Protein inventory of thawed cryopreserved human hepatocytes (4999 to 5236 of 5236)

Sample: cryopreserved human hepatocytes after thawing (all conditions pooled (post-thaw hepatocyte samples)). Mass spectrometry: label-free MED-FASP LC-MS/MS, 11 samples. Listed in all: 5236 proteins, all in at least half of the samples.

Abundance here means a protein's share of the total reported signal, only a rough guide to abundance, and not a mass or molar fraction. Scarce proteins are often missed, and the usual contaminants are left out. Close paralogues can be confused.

rank,gene,amount (ppm),detected_in
4999,SLC25A37,0.91,8/11
5000,PPTC7,0.91,10/11
5001,HSDL1,0.91,6/11
5002,KALRN,0.91,8/11
5003,MCMBP,0.91,9/11
5004,NSRP1,0.91,7/11
5005,CCDC6,0.9,6/11
5006,TNK1,0.9,8/11
5007,GDPD1,0.9,10/11
5008,PANK1,0.9,8/11
5009,ATG2A,0.9,8/11
5010,ANAPC5,0.9,8/11
5011,WRNIP1,0.9,10/11
5012,CDC40,0.9,8/11
5013,NAA35,0.89,7/11
5014,PRNP,0.89,8/11
5015,GTF2F1,0.89,6/11
5016,PTAR1,0.89,10/11
5017,IPO8,0.88,9/11
5018,APBA1,0.87,10/11
5019,ZFYVE21,0.87,7/11
5020,EP400,0.87,10/11
5021,CD74,0.87,8/11
5022,POP4,0.87,9/11
5023,SLC12A9,0.87,8/11
5024,ITGB2,0.86,11/11
5025,NAALADL2,0.86,9/11
5026,RHBDD1,0.86,7/11
5027,HIRA,0.86,9/11
5028,RND1,0.85,8/11
5029,WDR87,0.85,9/11
5030,UBE2H,0.85,7/11
5031,NGLY1,0.85,8/11
5032,ZBTB8OS,0.84,9/11
5033,PIGN,0.84,9/11
5034,DENND2B,0.84,7/11
5035,GEMIN2,0.83,7/11
5036,RIF1,0.83,8/11
5037,PLBD1,0.83,7/11
5038,NECAP1,0.83,10/11
5039,CLN6,0.83,8/11
5040,SUGP1,0.83,6/11
5041,CFDP1,0.82,9/11
5042,ANKZF1,0.82,9/11
5043,SPTLC2,0.82,10/11
5044,FHIT,0.82,7/11
5045,ITPR1,0.82,7/11
5046,COMMD5,0.82,7/11
5047,EP300,0.81,8/11
5048,POMGNT1,0.81,6/11
5049,TRMT6,0.81,8/11
5050,TBC1D4,0.81,9/11
5051,EXOC6B,0.8,9/11
5052,NOA1,0.8,11/11
5053,CCDC88A,0.79,8/11
5054,NEU3,0.79,8/11
5055,NELFE,0.79,7/11
5056,DAPK1,0.78,9/11
5057,FADS1,0.78,7/11
5058,CANT1,0.78,9/11
5059,L3MBTL3,0.78,7/11
5060,RPP40,0.77,7/11
5061,NUP42,0.77,11/11
5062,MARK3,0.77,9/11
5063,S100A11,0.76,8/11
5064,MTG2,0.76,9/11
5065,EHMT2,0.76,9/11
5066,TRIM27,0.76,9/11
5067,RABGGTB,0.76,8/11
5068,ANKHD1,0.76,7/11
5069,ELF1,0.75,6/11
5070,ANKH,0.74,7/11
5071,B3GALT6,0.74,9/11
5072,CPB2,0.74,8/11
5073,TMBIM1,0.73,6/11
5074,FABP5,0.73,6/11
5075,HLTF,0.73,7/11
5076,TMEM165,0.72,7/11
5077,RBMX2,0.72,8/11
5078,MYO19,0.71,8/11
5079,CASP4/CASP5,0.71,6/11
5080,MAPKAPK3/MAPKAPK2/TSSK3/…,0.71,9/11
5081,NFX1,0.7,7/11
5082,DDX49,0.7,10/11
5083,PIEZO1,0.7,7/11
5084,IRF2BPL,0.7,6/11
5085,WDR37,0.7,6/11
5086,ZZEF1,0.69,8/11
5087,QTRT2,0.69,6/11
5088,PIGQ,0.69,10/11
5089,VRK3,0.69,9/11
5090,CCDC137,0.68,8/11
5091,INPPL1,0.68,7/11
5092,FCHO2,0.67,9/11
5093,RFX1,0.67,9/11
5094,C1GALT1,0.67,6/11
5095,POLR3D,0.67,7/11
5096,GTF2F2,0.66,6/11
5097,TAGLN,0.66,9/11
5098,TYW1/TYW1B,0.66,8/11
5099,RCC2,0.66,7/11
5100,BRD3,0.65,8/11
5101,AVEN,0.65,8/11
5102,IMPA1,0.65,6/11
5103,YRDC,0.64,10/11
5104,WASHC3,0.64,9/11
5105,SLC40A1,0.64,6/11
5106,SSU72,0.64,6/11
5107,KIAA1671,0.64,8/11
5108,G6PD,0.63,8/11
5109,AMN,0.63,6/11
5110,RYBP,0.63,6/11
5111,MAP3K11,0.63,8/11
5112,TMEM242,0.63,8/11
5113,CYP26A1,0.62,9/11
5114,KIF16B,0.62,8/11
5115,NCKIPSD,0.61,9/11
5116,SDC2,0.61,6/11
5117,GOLPH3L,0.61,8/11
5118,TLK1,0.61,8/11
5119,RPS19BP1,0.6,8/11
5120,MTRF1,0.6,7/11
5121,SETD9,0.6,7/11
5122,RP9,0.6,6/11
5123,PSMG2,0.6,9/11
5124,CMPK2,0.6,7/11
5125,MAPKAP1,0.6,7/11
5126,SP110,0.59,6/11
5127,PPP1R21,0.59,6/11
5128,ELFN1,0.59,8/11
5129,ATP6V0A2,0.59,8/11
5130,RBM34,0.59,6/11
5131,FPGS,0.59,10/11
5132,MTMR14,0.58,6/11
5133,SLX9,0.58,8/11
5134,PRKAG2,0.57,8/11
5135,ZFP36L1,0.57,6/11
5136,HSPE1-MOB4,0.57,7/11
5137,TAB3,0.57,7/11
5138,TMEM62,0.57,8/11
5139,IFI16,0.56,6/11
5140,ZNF622,0.56,6/11
5141,CPNE8,0.56,6/11
5142,SIGIRR,0.56,7/11
5143,PHC2,0.55,9/11
5144,IRS2,0.55,8/11
5145,TAX1BP3,0.55,10/11
5146,ABHD17B/ABHD17A,0.55,8/11
5147,KEAP1,0.54,9/11
5148,TENT5A/TENT5B,0.54,6/11
5149,BHLHE40,0.54,7/11
5150,MED31,0.54,6/11
5151,POU2F1/POU2F2/POU2F3,0.54,7/11
5152,HSD17B14,0.53,7/11
5153,ILKAP,0.53,6/11
5154,USP12,0.53,6/11
5155,MACROD2,0.53,7/11
5156,GTF2H2C/GTF2H2,0.52,9/11
5157,DNLZ,0.52,7/11
5158,CLGN,0.52,6/11
5159,CCNL1,0.52,8/11
5160,UBE4B,0.51,6/11
5161,PLD2,0.51,7/11
5162,TP53BP2,0.5,7/11
5163,ZNF384,0.5,6/11
5164,ENPP4,0.49,8/11
5165,ARHGAP5,0.48,6/11
5166,PRCC,0.48,6/11
5167,ANGPTL8,0.48,7/11
5168,PRRC2B,0.47,6/11
5169,AAR2,0.47,6/11
5170,SBF2,0.47,7/11
5171,ZNF800,0.46,8/11
5172,ISY1,0.46,6/11
5173,ZFTRAF1,0.45,6/11
5174,IMPACT,0.45,6/11
5175,LPIN3,0.45,6/11
5176,CCN1,0.45,6/11
5177,PCIF1,0.44,6/11
5178,SGF29,0.44,6/11
5179,LMBR1/LMBR1L,0.44,8/11
5180,ITFG1,0.44,7/11
5181,SDF2,0.43,6/11
5182,PAOX,0.43,7/11
5183,ERN1,0.43,6/11
5184,NSD3,0.43,7/11
5185,C2CD2L,0.43,7/11
5186,MMACHC,0.42,9/11
5187,JPT2,0.42,6/11
5188,OTUD4,0.42,6/11
5189,DIP2A,0.41,9/11
5190,OGFOD3,0.4,6/11
5191,PKP1,0.4,6/11
5192,ZFP36L2,0.4,7/11
5193,TACC1,0.4,6/11
5194,CDK8/CDK19,0.39,6/11
5195,NAA30,0.39,6/11
5196,FAM120B,0.38,8/11
5197,C1orf122,0.38,10/11
5198,MTHFD1L,0.38,10/11
5199,HERPUD2,0.38,6/11
5200,BLTP1,0.37,7/11
5201,GEMIN4,0.37,6/11
5202,ADGRL2,0.37,6/11
5203,TGFBR1,0.37,7/11
5204,OBSL1,0.37,6/11
5205,PZP,0.36,7/11
5206,DIS3L2,0.36,7/11
5207,PI4K2B,0.36,6/11
5208,FADD,0.36,6/11
5209,MTERF3,0.35,7/11
5210,CBX4,0.35,6/11
5211,GNPDA1,0.35,7/11
5212,GTF2H4,0.34,7/11
5213,ZNF579,0.34,7/11
5214,ZFYVE27,0.34,7/11
5215,MGME1,0.33,6/11
5216,FBXO11,0.33,6/11
5217,ATXN1,0.32,8/11
5218,CECR2,0.32,7/11
5219,GPATCH8,0.31,7/11
5220,MAEA,0.31,6/11
5221,CBX7,0.31,6/11
5222,ZFPM1,0.29,6/11
5223,SMG5,0.28,6/11
5224,CHRAC1,0.27,7/11
5225,DCP1A,0.27,6/11
5226,MORC3,0.26,11/11
5227,INO80C,0.25,7/11
5228,SOAT1,0.24,7/11
5229,NXN,0.24,6/11
5230,SLC23A2,0.23,6/11
5231,DAAM1,0.2,6/11
5232,RRP15,0.17,6/11
5233,H2AX/H2AC1,0.15,6/11
5234,GTF2H1,0.15,6/11
5235,HERC1,0.13,6/11
5236,ZKSCAN1,0.087,6/11